MRPL34 39S ribosomal protein L34, mitochondrial, Gallus gallus

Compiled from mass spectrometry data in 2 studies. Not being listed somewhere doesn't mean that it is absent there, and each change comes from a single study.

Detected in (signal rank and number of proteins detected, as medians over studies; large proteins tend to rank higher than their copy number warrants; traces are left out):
* midbrain; #1600 of 5800 (1 study)
* chondrogenic micromass culture; #2900 of 5900 (1 study)

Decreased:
* day 15 vs day 1 of chondrogenic culture — chondrogenic micromass cultures from chicken embryonic limb bud chondroprogenitor cells — 1.6-fold (n=3)
* day 6 vs day 1 of chondrogenic culture — chondrogenic micromass cultures from chicken embryonic limb bud chondroprogenitor cells — 5.2-fold (n=3)